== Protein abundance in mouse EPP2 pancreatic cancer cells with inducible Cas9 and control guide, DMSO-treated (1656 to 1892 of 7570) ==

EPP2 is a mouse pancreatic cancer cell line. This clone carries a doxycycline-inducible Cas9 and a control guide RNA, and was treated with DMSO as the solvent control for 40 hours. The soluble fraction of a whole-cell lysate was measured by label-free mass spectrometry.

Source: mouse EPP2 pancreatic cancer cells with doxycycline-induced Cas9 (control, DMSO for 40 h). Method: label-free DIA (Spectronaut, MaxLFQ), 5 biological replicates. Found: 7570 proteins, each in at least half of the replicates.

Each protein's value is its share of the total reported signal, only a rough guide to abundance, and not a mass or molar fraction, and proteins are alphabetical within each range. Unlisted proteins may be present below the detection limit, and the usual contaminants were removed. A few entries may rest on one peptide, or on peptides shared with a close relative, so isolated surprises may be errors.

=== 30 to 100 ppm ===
• Aamp
• Abcf3
• Abi1
• Acaa1a
• Adi1
• Adissp
• Agps
• Ahctf1
• Ahsa2
• Aip
• Akr1b7
• Aldh16a1
• Ap1g1
• Apeh
• Apobec3
• Arfgap2
• Arhgef2
• Arl2
• Babam2
• Bag2
• Baiap2
• Banf1
• Baz2b
• Brd3
• Brd4
• Cbfb
• Ccdc124
• Cd2ap
• Cdc123
• Cdc23
• Cdk11b
• Celf1
• Chmp3
• Cks1b
• Clasp1
• Clpp
• Cox6c
• Crip1
• Crip2
• Crk
• Cstf1
• Cwc15
• Cwf19l1
• Cyrib
• Dad1
• Dap3
• Ddi2
• Ddx49
• Ddx51
• Decr1
• Dlgap5
• Dnajc3
• Dnph1
• Dnttip2
• Dock7
• Dpf2
• Dus3l
• Edc3
• Eed
• Eef1a2
• Efemp1
• Eif2b1
• Emd
• Enah
• Eps15l1
• Ercc6l
• Exoc8
• Exosc10
• Fam50a
• Farp1
• Fhl2
• Frg1
• Fto
• Ftsj3
• Gbe1
• Gemin4
• Gmds
• Gmppb
• Gnpnat1
• Gorasp2
• Grsf1
• Gtpbp1
• Hccs
• Hdhd2
• Herc4
• Hip1
• Hnrnpul1
• Impa2
• Inppl1
• Ipo11
• Isoc1
• Itga6
• Jpt1
• Letm1
• Lin7c
• Lpp
• Lss
• M6pr
• Mapre3
• Marcksl1
• Mcm8
• Mcmbp
• Mcrs1
• Med15
• Mesd
• Metap1
• Metap2
• Mettl1
• Mettl16
• Mrpl11
• Mrpl13
• Mrpl38
• Mrps28
• Mrps5
• Msi2
• Msto1
• Naa20
• Nab1
• Nae1
• Ncoa5
• Ndc80
• Ndufa10
• Ndufaf2
• Ndufs3
• Nit2
• Nol6
• Nptn
• Nt5dc2
• Ntmt1
• Nup188
• Nup214
• Nxn
• Osgep
• Papola
• Pcbp4
• Pde12
• Pdk1
• Pdk3
• Pdxp
• Pfdn6
• Pkn2
• Plcb3
• Pnn
• Pno1
• Pola1
• Pola2
• Polr1a
• Polr1g
• Ppig
• Ppm1a
• Ppm1g
• Ppp1r8
• Ppp2r5c
• Ppp3ca
• Ppp5c
• Prkag1
• Prkar1a
• Ptbp2
• Ptpn11
• Purb
• Pwp1
• Pycr3
• Pym1
• Qki
• Rae1
• Rap1b
• Rbbp5
• Rbm15
• Rbm17
• Rbm6
• Rbms2
• REFSEQ:XP_001252647, taurus) similar to endopin 2B
• Rfc5
• Rheb
• Rnaseh2a
• Rnaseh2b
• RO60
• Rpp30
• Rprd1b
• Rps19bp1
• Rrm2
• Rtf1
• Scfd1
• Scrib
• Sec11a
• Sltm
• Smad2
• Snx6
• Srp14
• Srprb
• Stau1
• Supt6h
• Sympk
• Tbc1d31
• Tbl1x
• Tbrg4
• Tex30
• Thoc1
• Thoc2
• Thumpd1
• Tiprl
• Tjp1
• Tjp2
• Tm9sf4
• Tmed9
• Tmod3
• Trim25
• Triobp
• Trip12
• Trir
• Trmt1
• Trmt10c
• Trmt61a
• Tsr1
• Twf2
• Ube2o
• Ube4b
• Ubl4a
• Uchl3
• Uchl4
• Ufc1
• Uhrf2
• Utp20
• Vasp
• Vrk1
• Wdhd1
• Wdr4
• Xpnpep3
• Xpo7
• Yars2
• Yme1l1
• Zc3hav1
• Zc3hc1
• Zcchc8
• Zfp267
• Znf593
• Zranb2